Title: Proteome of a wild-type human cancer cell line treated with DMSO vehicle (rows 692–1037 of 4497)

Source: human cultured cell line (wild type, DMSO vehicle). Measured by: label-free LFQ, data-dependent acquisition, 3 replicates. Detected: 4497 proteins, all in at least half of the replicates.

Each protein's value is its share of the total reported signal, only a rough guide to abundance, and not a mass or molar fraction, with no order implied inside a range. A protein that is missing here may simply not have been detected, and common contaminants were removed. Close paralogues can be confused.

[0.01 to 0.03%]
- ABCF2
- ACADVL
- ACAT1
- ACIN1
- ACTL6A
- ACTR1A
- ADSS2
- AFDN
- AFG3L2
- AIMP2
- AIP
- AK2
- ALDH7A1
- ANP32E
- ANXA4
- ANXA7
- AP1G1
- AP2M1
- API5
- APMAP
- ARHGAP1
- ARHGEF1
- ARPC2
- ARPC4
- ASNS
- ATL3
- ATP5MC1/ATP5MC2/ATP5MC3
- ATP5MG
- ATP6V1B2
- ATP6V1C1
- ATXN2L
- BAG6
- BAZ1B
- BCCIP
- BOLA2
- BRIX1
- BTF3
- BZW2
- CAPNS1
- CCAR1
- CCDC47
- CD9
- CDC42
- CDC5L
- CHCHD3
- CHMP4B
- CHORDC1
- CNDP2
- COPS2
- CORO1C
- COX5A
- COX5B
- COX6C
- CRIP2
- CTNNB1
- CTNND1
- CTPS1
- CUL3
- CYB5R3
- CYC1
- CYCS
- CYFIP1
- DARS2
- DCTN1
- DCTN2
- DDX18
- DDX23
- DDX42
- DDX54
- DHCR7
- DHTKD1
- DKC1
- DLAT
- DLST
- DNAAF5
- DNAJA2
- DNAJC7
- DNM2
- DNMT1
- DNPEP
- DYNLL2
- ECI1
- EDC4
- EDF1
- EHD1
- EIF2A
- EIF3G
- EIF3H
- EIF3K
- EIF4E
- EIF4G2
- EIF6
- ELAC2
- ELOB
- ELOC
- ENSA
- ERH
- ERP29
- ERP44
- EXOSC10
- FABP5
- FAF2
- FAM120A
- FAM136A
- FARSB
- FAU
- FDPS
- FLII
- FTSJ3
- FUBP3
- FXR1
- G3BP2
- GATD3
- GCA
- GDI1
- GGCT
- GNAI3
- GNAS
- GNPNAT1
- GRB2
- GRPEL1
- GRSF1
- GSS
- H1-0
- H1-10
- H1-3
- H1-4
- HACD3
- HAT1
- HELLS
- HM13
- HMGA1
- HMGB3
- HNRNPDL
- HP1BP3
- HRAS
- HSPA4L
- HSPBP1
- HUWE1
- IARS2
- IDE
- IDH3A
- IDI1
- ISOC1
- JPT1
- JPT2
- KDM1A
- KPNA4
- KYNU
- LAP3
- LARP1
- LRPAP1
- LRRFIP1
- MAGOH/MAGOHB
- MAP2K2
- MCCC2
- MEPCE
- METAP1
- METAP2
- MMS19
- MRPL12
- MRTO4
- MSH2
- MTCH2
- MTDH
- MTREX
- MYH10
- MYH14
- MYL12A/MYL12B/MYL9
- NAA10
- NANS
- NAPA
- NAXE
- NCAPD2
- NCBP1
- NDUFAB1
- NDUFV1
- NEDD4
- NMD3
- NOMO2/NOMO3
- NSF
- NUDCD1
- NUDT21
- NUDT5
- NUP155
- NUP205
- NUP93
- OGDH
- OPA1
- PAFAH1B2
- PAFAH1B3
- PAPSS1
- PCMT1
- PCYT1A
- PDAP1
- PDCD11
- PDCD5
- PDHA1
- PDHB
- PDS5B
- PELP1
- PES1
- PFAS
- PFDN2
- PFDN6
- PFKM
- PKP3
- PLIN3
- PNN
- POLR2B
- POR
- PPA2
- PPP5C
- PPP6R3
- PRPF3
- PRPF4
- PRPF40A
- PRPF6
- PSAT1
- PSMB2
- PSMB3
- PSMB4
- PSMB6
- PSMB7
- PSMD14
- PSMD4
- PSMD5
- PSMD7
- PSMD8
- PSME3
- PTPA
- RAB10
- RAC1/RAC2
- RAD23A
- RAE1
- RALY
- RANGAP1
- RAP1A
- RBBP4
- RBM25
- RBM4
- RBM8A
- RCN1
- RECQL
- REEP5
- RNPS1
- RRP12
- RTN4
- RTRAF
- SAFB
- SAFB2
- SAP18
- SAR1A
- SART1
- SEC22B
- SEC23B
- SEC24C
- SEC31A
- SEC61A1/SEC61A2
- SELENBP1
- SEPTIN11
- SF1
- SF3A3
- SHMT1
- SKP1
- SLC25A1
- SLC25A24
- SLIRP
- SMARCA4
- SMARCC2
- SMC1A
- SNRNP40
- SNRPA1
- SNRPD1
- SNRPE
- SNU13
- SPG7
- SPR
- SRP14
- SRP54
- SRP68
- SRP72
- SRSF9
- STARD10
- STAT1
- STOML2
- STRAP
- STT3A
- STUB1
- SUMO2
- TAF15
- TBCB
- TBRG4
- TCERG1
- TECR
- TFG
- THRAP3
- TIMM44
- TMED2
- TMED9
- TMSB4X
- TMX1
- TNPO1
- TNPO2
- TOMM70
- TOP2B
- TOR1AIP1
- TPD52L2
- TRA2B
- TRIR
- TRMT10C
- TSFM
- TSN
- TSR1
- TTLL12
- TUBA1A/TUBA3E
- TUBB3
- TWF1
- TXNDC17
- TXNL1
- U2AF1
- U2SURP
- UBA6
- UBE2K
- UBE2V1
- UBQLN1
- UBR4
- UBTF
- UFM1
- UGDH
- UGP2
- UMPS
- UNC45A
- UQCRFS1/UQCRFS1P1
- USP8
- VAPB
- VBP1
- VDAC3
- VPS29
- VPS4B
- WARS1
- WDR77
- XPO5
- XPO7
- XPOT
- YWHAH